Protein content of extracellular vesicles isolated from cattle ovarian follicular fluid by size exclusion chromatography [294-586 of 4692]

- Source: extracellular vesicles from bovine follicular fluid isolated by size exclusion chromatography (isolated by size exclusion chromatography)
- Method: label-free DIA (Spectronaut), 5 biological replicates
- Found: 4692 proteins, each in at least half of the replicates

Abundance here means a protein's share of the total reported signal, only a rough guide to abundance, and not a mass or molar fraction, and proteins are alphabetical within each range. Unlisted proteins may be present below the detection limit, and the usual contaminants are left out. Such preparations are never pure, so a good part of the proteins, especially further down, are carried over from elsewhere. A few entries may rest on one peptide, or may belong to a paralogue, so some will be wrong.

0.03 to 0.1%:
gene name	protein id	protein name
A0A4W2F2K6	A0A4W2F2K6	Ig-like domain-containing protein
ADAM10	A0A4W2GCK4	ADAM metallopeptidase domain 10
AGT	A0A4W2IQY5	Angiotensinogen
ALCAM	A0A4W2G4R3	Activated leukocyte cell adhesion molecule
AMH	A0A4W2HRK9	Muellerian-inhibiting factor
ANXA1	A0A4W2HTZ0	Annexin
ANXA7	A0A4W2G239	Annexin
AP1B1	A0A4W2E3I9	AP complex subunit beta
AP2A1	A0A4W2EFU2	AP-2 complex subunit alpha
AP2A2	A0A4W2H2E8	AP-2 complex subunit alpha
ARCN1	A0A4W2H202	Coatomer subunit delta
C1QC	A0A4W2F5S9	Complement C1q C chain
C5	A0A4W2FAU8	Complement C5
C8A	A0A4W2G8X0	Complement C8 alpha chain
CAPZA1	A0A4W2HSI3	F-actin-capping protein subunit alpha
CAPZB	A0A4W2DVQ6	F-actin-capping protein subunit beta
CCT5	A0A4W2IMM7	T-complex protein 1 subunit epsilon
CCT6A	A0A4W2BQK2	Chaperonin containing TCP1 subunit 6A
CCT7	A0A4W2FDX9	T-complex protein 1 subunit eta
CD59	A0A4W2FYP0	CD59 molecule (CD59 blood group)
CEPT1	A0A4W2ERZ6	Choline/ethanolamine phosphotransferase 1
CFL1	A0A4W2HRI3	Cofilin 1
CKAP4	A0A4W2GQ28	Cytoskeleton associated protein 4
CLTB	A0A4W2GN17	Clathrin light chain
CSPG4	A0A4W2HM59	Chondroitin sulfate proteoglycan 4
CSTF2T	A0A4W2GKJ5	Cleavage stimulation factor subunit 2 tau variant
CTSD	A0A4W2GXN2	Cathepsin D
DAD1	A0A4W2EQL9	Dolichyl-diphosphooligosaccharide--protein glycosyltransferase subunit DAD1
DDOST	A0A4W2H646	Dolichyl-diphosphooligosaccharide--protein glycosyltransferase 48 kDa subunit
DDX1	A0A4W2CZC4	ATP-dependent RNA helicase
DDX17	A0A4W2H4J1	RNA helicase
DES	A0A4W2CN44	Desmin
DNAH8	A0A4W2HIS2	Dynein axonemal heavy chain 8
EEF1D	A0A4W2C247	Eukaryotic translation elongation factor 1 delta
EMID1	A0A4W2C4I0	EMI domain containing 1
ENO3	A0A4W2H5P5	phosphopyruvate hydratase
EPHX2	A0A4W2I521	Epoxide hydrolase 2
EPRS1	A0A4W2CUI0	Glutamyl-prolyl-tRNA synthetase 1
ERH	A0A4W2F6A4	Enhancer of rudimentary homolog
F10	A0A4W2GKA5	Coagulation factor X
FARSA	A0A4W2GPZ1	Phenylalanine--tRNA ligase alpha subunit
FBL	A0A4W2HRR9	Fibrillarin
FKBP9	A0A4W2HIZ5	peptidylprolyl isomerase
FLNC	A0A4W2GQ59	Filamin C
FLOT1	A0A4W2HT02	Flotillin
GALK1	A0A4W2F5L1	Galactokinase 1
GANAB	A0A4W2HI06	Glucosidase II alpha subunit
GCLC	A0A4W2FX67	Glutamate--cysteine ligase
GMPS	A0A4W2FIX4	GMP synthase (glutamine-hydrolyzing)
GNAI3	A0A4W2ERZ0	G protein subunit alpha i3
GPLD1	A0A4W2FH11	Phosphatidylinositol-glycan-specific phospholipase D
H1-2	A0A4W2HN98	H1.2 linker histone, cluster member
HMCN1	A0A4W2GZF5	Hemicentin 1
HNRNPH1	A0A4W2F6T4	Heterogeneous nuclear ribonucleoprotein H1
HNRNPUL2	A0A4W2FJ51	Heterogeneous nuclear ribonucleoprotein U like 2
HP1BP3	A0A4W2EWU4	Heterochromatin protein 1 binding protein 3
HSPA4	A0A4W2FEQ7	Heat shock 70 kDa protein 4
IGSF8	A0A4W2DKS4	Immunoglobulin superfamily member 8
ITGA4	A0A4W2F8C3	Integrin subunit alpha 4
JCHAIN	A0A4W2IKA2	Joining chain of multimeric IgA and IgM
LOC113876645	A0A4W2IKM7	Haptoglobin
LOC113879933	A0A4W2HXY3	Serpin A3-1
LOC113898277	A0A4W2HDR6	40S ribosomal protein S4
LOC113903214	A0A4W2CST8	Guanine nucleotide-binding protein G(s) subunit alpha isoforms short
LOC113906358	A0A4W2FFL7	Complement component 4 binding protein alpha
LUM	A0A4W2HH55	Lumican
M6PR	A0A4W2E705	Mannose-6-phosphate receptor, cation dependent
MAGOH	A0A4W2F085	Mago homolog, exon junction complex subunit
MAN1A1	A0A4W2CEL1	alpha-1,2-Mannosidase
MAN2C1	A0A4W2C4Y6	alpha-mannosidase
MARCKSL1	A0A4W2HNP7	MARCKS like 1
MXRA8	A0A4W2CPY3	Matrix remodeling-associated protein 8
MYH9	A0A4W2F0M0	Myosin heavy chain 9
PABPC4	A0A4W2IPM2	Polyadenylate-binding protein
PDIA4	A0A4W2HMU7	Protein disulfide-isomerase A4
PGRMC1	A0A4W2GA68	Progesterone receptor membrane component 1
PGRMC2	A0A4W2BXE9	Progesterone receptor membrane component 2
POSTN	A0A4W2GC38	Periostin
PRDX4	A0A4W2IAQ8	Peroxiredoxin 4
PRKAR2B	A0A4W2H751	Protein kinase cAMP-dependent type II regulatory subunit beta
PRPS2	A0A4W2FDI0	ribose-phosphate diphosphokinase
PSMD14	A0A4W2DB91	Proteasome 26S subunit, non-ATPase 14
PSMD3	A0A4W2BX98	Proteasome 26S subunit, non-ATPase 3
PTGES3	A0A4W2FUM1	Prostaglandin E synthase 3
PYCR3	A0A4W2H754	Pyrroline-5-carboxylate reductase
RAB5C	A0A4W2ECL9	RAB5C, member RAS oncogene family
RAB6A	A0A4W2H4S7	RAB6A, member RAS oncogene family
RAB7A	A0A4W2BR87	RAB7A, member RAS oncogene family
RAP1B	A0A4W2HC21	small monomeric GTPase
RAP2B	A0A4W2EXK1	Ras-related protein Rap-2
RBP4	A0A4W2IH26	Plasma retinol-binding protein
RPL19	A0A4W2E0U9	Ribosomal protein L19
RPL23	A0A4W2F4I2	Large ribosomal subunit protein uL14
RPL34	A0A4W2E1F3	Large ribosomal subunit protein eL34
RPL35A	A0A4W2DJ99	Large ribosomal subunit protein eL33
RPLP2	A0A4W2ILI4	Large ribosomal subunit protein P2
RPS15A	A0A4W2DR60	40S ribosomal protein S15a
RPS3A	A0A4W2C2R0	Small ribosomal subunit protein eS1
RPS5	A0A4W2EG29	Ribosomal protein S5
SCUBE3	A0A4W2FN03	Signal peptide, CUB domain and EGF like domain containing 3
SEC61B	A0A4W2IML5	Protein transport protein Sec61 subunit beta
SERPINC1	A0A4W2FAA0	Antithrombin-III
SLC12A4	A0A4W2GM16	Solute carrier family 12 member 4
SLC2A1	A0A4W2EWE2	Solute carrier family 2, facilitated glucose transporter member 1
SMCHD1	A0A4W2HNM4	Structural maintenance of chromosomes flexible hinge domain containing 1
SNTB2	A0A4W2GSP4	Syntrophin beta 2
SRSF7	A0A4W2E7S0	Serine and arginine rich splicing factor 7
SSR1	A0A4W2BPE2	Translocon-associated protein subunit alpha
STBD1	A0A4W2D820	Family with sequence similarity 47 member E
STX6	A0A4W2H7U5	Syntaxin 6
SYNGR1	A0A4W2C4B1	Synaptogyrin 1
TAB1	A0A4W2H381	TGF-beta activated kinase 1 (MAP3K7) binding protein 1
THBS1	A0A4W2G1W7	Thrombospondin 1
THBS2	A0A4W2FQU9	Thrombospondin 2
TLN1	A0A4W2FC70	Talin 1
TMEM167A	A0A4W2F329	Protein kish
TTR	A0A4W2BU20	Transthyretin
TUBA4A	A0A4W2GGR2	Tubulin alpha chain
UBA1	A0A4W2F7U2	E1 ubiquitin-activating enzyme
UBAC2	A0A4W2CSB4	UBA domain containing 2
UBR4	A0A4W2IH04	Ubiquitin protein ligase E3 component n-recognin 4
VAT1	A0A4W2IKJ9	Vesicle amine transport 1
YWHAB	A0A4W2CPZ8	Tyrosine 3-monooxygenase/tryptophan 5-monooxygenase activation protein beta
ZNF207	A0A4W2BPH6	Zinc finger protein 207

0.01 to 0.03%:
gene	protein id	description
A0A4W2E383	A0A4W2E383	CMP/dCMP-type deaminase domain-containing protein
A0A4W2FBY0	A0A4W2FBY0	60S ribosomal protein L29
A0A4W2H3D7	A0A4W2H3D7	Thymosin beta
A0A4W2HEM7	A0A4W2HEM7	Ig-like domain-containing protein
A0A4W2HM37	A0A4W2HM37	Ig-like domain-containing protein
ACLY	A0A4W2E489	ATP-citrate synthase
ADH5	A0A4W2GDT3	S-(hydroxymethyl)glutathione dehydrogenase
AHNAK	A0A4W2HE25	AHNAK nucleoprotein
AKR7A2	A0A4W2H4Z1	Aldo-keto reductase family 7 member A2
ALDH3A2	A0A4W2FYD1	Aldehyde dehydrogenase
ALDH9A1	A0A4W2DGE9	Aldehyde dehydrogenase 9 family member A1
AMDHD1	A0A4W2HWS4	Sm protein F
AP2M1	A0A4W2ESD2	AP-2 complex subunit mu
APEX1	A0A4W2GBN0	DNA-(apurinic or apyrimidinic site) endonuclease
APMAP	A0A4W2FI57	Adipocyte plasma membrane-associated protein
ASNA1	A0A4W2GNU2	Guided entry of tail-anchored proteins factor 3, ATPase
ATP2B1	A0A4W2FGP8	Calcium-transporting ATPase
ATP6V1B2	A0A4W2IIU8	Vacuolar proton pump subunit B
BCAM	A0A4W2I4H5	Basal cell adhesion molecule (Lutheran blood group)
BLVRB	A0A4W2HWY9	Biliverdin reductase B
BUB3	A0A4W2GJQ9	BUB3 mitotic checkpoint protein
C18H19orf48	A0A4W2FYT7	Chromosome 18 C19orf48 homolog
C1R	A0A4W2HVD2	Complement C1r
C8B	A0A4W2G953	Complement C8 beta chain
CAND1	A0A4W2HFN3	Cullin associated and neddylation dissociated 1
CANX	A0A4W2D8Y0	Calnexin
CAPZA2	A0A4W2EDI5	F-actin-capping protein subunit alpha
CASC4	A0A4W2D349	Cancer susceptibility 4
CCDC3	A0A4W2HLR9	Coiled-coil domain containing 3
CD84	A0A4W2G838	CD84 molecule
CD99	A0A4W2FLE3	CD99 molecule (Xg blood group)
CDIP1	A0A4W2HC09	Cell death inducing p53 target 1
CDIPT	A0A4W2BPL0	CDP-diacylglycerol--inositol 3-phosphatidyltransferase
CLIC1	A0A4W2DW35	Chloride intracellular channel protein
CLINT1	A0A4W2GRE8	Clathrin interactor 1
CMTM6	A0A4W2HYA5	CKLF like MARVEL transmembrane domain containing 6
CNRIP1	A0A4W2EPD5	CB1 cannabinoid receptor-interacting protein 1
COPE	A0A4W2HLK6	Coatomer subunit epsilon
COPZ1	A0A4W2D534	Coatomer subunit zeta
CPN2	A0A4W2GYP2	Carboxypeptidase N subunit 2
CYFIP1	A0A4W2F3J0	Cytoplasmic FMR1-interacting protein
CYSTM1	A0A4W2EZD3	Cysteine-rich and transmembrane domain-containing protein 1
DDX39A	A0A4W2GDD1	RNA helicase
DHX15	A0A4W2HY18	RNA helicase
DPYSL2	A0A4W2D7F7	Dihydropyrimidinase like 2
DYNC1LI1	A0A4W2G8E6	Dynein light intermediate chain
EFTUD2	A0A4W2CBY7	116 kDa U5 small nuclear ribonucleoprotein component
EIF4A3	A0A4W2DXW5	RNA helicase
ELAVL1	A0A4W2FE63	ELAV-like protein
ERGIC1	A0A4W2GAR4	Endoplasmic reticulum-Golgi intermediate compartment protein
ERP29	A0A4W2H1I5	Endoplasmic reticulum resident protein 29
ERP44	A0A4W2EW39	Endoplasmic reticulum protein 44
ESD	A0A4W2DMH5	S-formylglutathione hydrolase
FAM187A	A0A4W2GU87	Family with sequence similarity 187 member A
GALNT2	A0A4W2E2P9	Polypeptide N-acetylgalactosaminyltransferase
GLIPR2	A0A4W2CSS3	GLI pathogenesis related 2
GNA13	A0A4W2GHH5	G protein subunit alpha 13
GNG2	A0A4W2GRY5	Guanine nucleotide-binding protein subunit gamma
GPC1	A0A4W2GF61	Glypican 1
GPM6A	A0A4W2C2E9	Glycoprotein M6A
HRG	A0A4W2GSK7	Histidine rich glycoprotein
HS6ST2	A0A4W2GSI8	Heparan-sulfate 6-O-sulfotransferase
HYOU1	A0A4W2H068	Hypoxia up-regulated 1
IARS1	A0A4W2HW32	isoleucine--tRNA ligase
IL1RAP	A0A4W2GZL4	Interleukin 1 receptor accessory protein
INHBA	A0A4W2CR08	Inhibin beta A chain
INHBB	A0A4W2HKK7	Inhibin beta B chain
IQSEC1	A0A4W2BRE9	IQ motif and Sec7 domain ArfGEF 1
ITGB2	A0A4W2GA76	Integrin beta
KRAS	A0A4W2HAB6	KRAS proto-oncogene, GTPase
LAPTM4B	A0A4W2CT31	Lysosomal protein transmembrane 4 beta
LDLR	A0A4W2H216	Low density lipoprotein receptor
LGALS1	A0A4W2GZN4	Galectin
LNPEP	A0A4W2H5R9	Leucyl and cystinyl aminopeptidase
LOC113877464	A0A4W2G5C7	Galectin
LOC113881525	A0A4W2I6B9	Complement C4-A-like
LOC113885872	A0A4W2GT44	Serum amyloid A protein
LOC113889505	A0A4W2FVJ4	glutathione transferase
LOC113892247	A0A4W2C1X7	Histone H1.0
LOC113892834	A0A4W2EL78	Apolipoprotein F-like
LOC113894447	A0A4W2H5F1	Uncharacterized LOC113894447
LOC113895336	A0A4W2EY86	Transforming growth factor beta induced
LOC113895341	A0A4W2DBD3	Core histone macro-H2A
LOC113896959	A0A4W2IKL0	Elongation factor 1-gamma
LOC113897313	A0A4W2GTK9	Disintegrin and metalloproteinase domain-containing protein 28-like
LOC113898181	A0A4W2CC54	Nucleophosmin
LOC113904343	A0A4W2G8Q2	Prothymosin alpha-like
LOC113906361	A0A4W2FA66	Complement factor H
LOXL3	A0A4W2FKC8	Lysyl oxidase homolog
LSS	A0A4W2I328	Terpene cyclase/mutase family member
LTBP1	A0A4W2IJT6	Latent transforming growth factor beta binding protein 1
LYZL6	A0A4W2GMV5	Lysozyme like 6
MAN2A1	A0A4W2F7W5	Alpha-mannosidase
MANBA	A0A4W2GJZ7	Beta-mannosidase
MAP1A	A0A4W2I5D2	Microtubule associated protein 1A
MARCKS	A0A4W2FGF2	Myristoylated alanine rich protein kinase C substrate
MATR3	A0A4W2DHQ2	Matrin 3
MCAM	A0A4W2H4I3	Melanoma cell adhesion molecule
MFAP2	A0A4W2GWW5	Microfibril associated protein 2
MPDU1	A0A4W2I7V3	Mannose-P-dolichol utilization defect 1 protein
MRC2	A0A4W2GIW8	Mannose receptor C type 2
NARS1	A0A4W2BVG5	asparagine--tRNA ligase
NDRG2	A0A4W2EPS7	Protein NDRG2
NEBL	A0A4W2GHX5	Nebulette
NIP7	A0A4W2GTB0	Cytochrome b5 type B
NPNT	A0A4W2GPL6	Nephronectin
P4HB	A0A4W2FY74	Protein disulfide-isomerase
PA2G4	A0A4W2FY97	Proliferation-associated 2G4
PARP1	A0A4W2IHM5	Poly [ADP-ribose] polymerase
PEBP1	A0A4W2C8I6	Phosphatidylethanolamine binding protein 1
PELP1	A0A4W2H5C3	Proline, glutamate and leucine rich protein 1
PHGDH	A0A4W2GJW5	D-3-phosphoglycerate dehydrogenase
PLOD1	A0A4W2GIB6	procollagen-lysine 5-dioxygenase
PON1	A0A4W2G067	Paraoxonase
POR	A0A4W2BLT3	NADPH--cytochrome P450 reductase
PSMC5	A0A4W2GCT4	Proteasome 26S subunit, ATPase 5
PSMC6	A0A4W2DAA1	Proteasome 26S subunit, ATPase 6
PSMD11	A0A4W2BSQ7	Proteasome 26S subunit, non-ATPase 11
PSMD12	A0A4W2HX22	Proteasome 26S subunit, non-ATPase 12
PSMD8	A0A4W2E2N7	26S proteasome non-ATPase regulatory subunit 8
QSOX1	A0A4W2HBP0	Sulfhydryl oxidase
RAB1B	A0A4W2BWD1	RAB1B, member RAS oncogene family
RAB5B	A0A4W2FY71	RAB5B, member RAS oncogene family
RABAC1	A0A4W2E524	PRA1 family protein
RBM39	A0A4W2DFL1	RNA binding motif protein 39
RCC1	A0A4W2FGC7	Regulator of chromosome condensation 1
REPS1	A0A4W2GUV9	RALBP1 associated Eps domain containing 1
RHOA	A0A4W2FLL1	Ras homolog family member A
RNPEP	A0A4W2GA36	Arginyl aminopeptidase
RPL21	A0A4W2BKQ2	60S ribosomal protein L21
RPL35	A0A4W2DBX1	Large ribosomal subunit protein uL29
RPL9	A0A4W2EY56	Large ribosomal subunit protein uL6
RPN2	A0A4W2FM19	Dolichyl-diphosphooligosaccharide--protein glycosyltransferase subunit 2
RPS25	A0A4W2EYV4	40S ribosomal protein S25
S100A11	A0A4W2IKI7	Protein S100
SAR1A	A0A4W2G4Q6	Secretion associated Ras related GTPase 1A
SCAMP3	A0A4W2FM81	Secretory carrier-associated membrane protein
SEC22B	A0A4W2GKV6	SEC22 homolog B, vesicle trafficking protein
SEC23A	A0A4W2E1B5	Protein transport protein SEC23
SEC61G	A0A4W2G2E8	Protein transport protein Sec61 subunit gamma
SLC35B2	A0A4W2H441	Solute carrier family 35 member B2
SLC3A2	A0A4W2BUG5	Solute carrier family 3 member 2
SLC52A2	A0A4W2FEE3	Riboflavin transporter
SMC3	A0A4W2G075	Structural maintenance of chromosomes protein
SND1	A0A4W2I564	Staphylococcal nuclease domain-containing protein
SNRPE	A0A4W2FT04	Small nuclear ribonucleoprotein E
SPNS1	A0A4W2BTB8	Sphingolipid transporter 1 (putative)
SRSF10	A0A4W2D9H4	Serine and arginine rich splicing factor 10
SYNE2	A0A4W2FAJ8	Spectrin repeat containing nuclear envelope protein 2
TBC1D1	A0A4W2DHB9	TBC1 domain family member 1
TDRD9	A0A4W2FR23	Tudor domain containing 9
THY1	A0A4W2BTL3	Thy-1 cell surface antigen
TM9SF2	A0A4W2CW74	Transmembrane 9 superfamily member
TM9SF4	A0A4W2DE12	Transmembrane 9 superfamily member
TMBIM1	A0A4W2GN82	Transmembrane BAX inhibitor motif containing 1
TMED7	A0A4W2GDS7	TIR domain-containing adapter molecule 2
TMEM109	A0A4W2FA78	Transmembrane protein 109
TMEM120A	A0A4W2FGM6	Transmembrane protein 120A
TOP2B	A0A4W2GYG3	DNA topoisomerase 2
TPP2	A0A4W2IHE6	Tripeptidyl-peptidase 2
TSPAN6	A0A4W2FYB5	Tetraspanin
USP9X	A0A4W2HSH8	ubiquitinyl hydrolase 1
VAMP7	A0A4W2HHB5	Vesicle associated membrane protein 7
VARS1	A0A4W2CJD3	Valine--tRNA ligase
WDR37	A0A4W2FP91	WD repeat domain 37
YES1	A0A4W2FT47	Tyrosine-protein kinase
YIPF6	A0A4W2C1S2	Protein YIPF
ZNF703	A0A4W2CD73	Zinc finger protein 703
ZNF774	A0A4W2E6H3	IQ motif containing GTPase activating protein 1